# At1g66130 – NAD(P)-binding Rossmann-fold superfamily protein, Arabidopsis thaliana

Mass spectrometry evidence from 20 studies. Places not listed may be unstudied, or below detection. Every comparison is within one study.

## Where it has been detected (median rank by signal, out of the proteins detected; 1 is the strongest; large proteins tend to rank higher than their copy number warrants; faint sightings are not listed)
* seedling: no. 2200 of 5600 (8 studies, middle half 2000 to 2700)
* leaf: no. 1600 of 2800 (3 studies, 1100 to 2100)
* seed: no. 3000 of 7800 (1 study)
* shoot: no. 2500 of 4800 (2 studies, 2400 to 2500)
* leaf epidermis (Arabidopsis thaliana with Fusarium graminearum): no. 2200 of 3600 (1 study)
* whole plant: no. 2600 of 4800 (4 studies, 2500 to 6500)

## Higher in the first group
* Cvi-0 vs Col-0, imbibed seeds, monosomal fraction, in seeds of Arabidopsis thaliana accession Cvi-0 vs seeds of Arabidopsis thaliana accession Col-0: 4.7× (n=3)
* 24 h white light vs 0 h (etiolated), in whole seedlings of Arabidopsis thaliana Col-0 grown 3 days in the dark: 4× (n=3)
* 48 h white light vs 0 h (etiolated), in whole seedlings of Arabidopsis thaliana Col-0 grown 3 days in the dark: 6.3× (n=3)
* 72 h white light vs 0 h (etiolated), in whole seedlings of Arabidopsis thaliana Col-0 grown 3 days in the dark: 10× (n=3)
* 96 h white light vs 0 h (etiolated), in whole seedlings of Arabidopsis thaliana Col-0 grown 3 days in the dark: 9.5× (n=3)
* carbon starvation vs control with carbon, in atg5 knockout, in Arabidopsis thaliana plants: 1.7× (n=4)
* carbon starvation vs control with carbon, in atg7 knockout, in Arabidopsis thaliana plants: 1.6× (n=4)
* carbon starvation vs control with carbon, in atg8 nine-gene mutant, in Arabidopsis thaliana plants: 1.8× (n=4)

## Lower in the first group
* imbibed (48 h) vs freshly harvested seeds, polysomal fraction, in seeds of Arabidopsis thaliana accession Col-0: 4.4× (n=3)
* proUBQ10::sfGFP-MfnG (OMY-producing) vs wild type, in shoots of 14-day-old Arabidopsis thaliana seedlings grown on MS Gelzan plates: 1.8× (n=3)
* nitrogen starvation vs control with nitrogen, in atg5 knockout, in Arabidopsis thaliana plants: 4.2× (n=4)
* nitrogen starvation vs control with nitrogen, in atg7 knockout, in Arabidopsis thaliana plants: 4.4× (n=4)
* nitrogen starvation vs control with nitrogen, in atg8 nine-gene mutant, in Arabidopsis thaliana plants: 2.5× (n=4)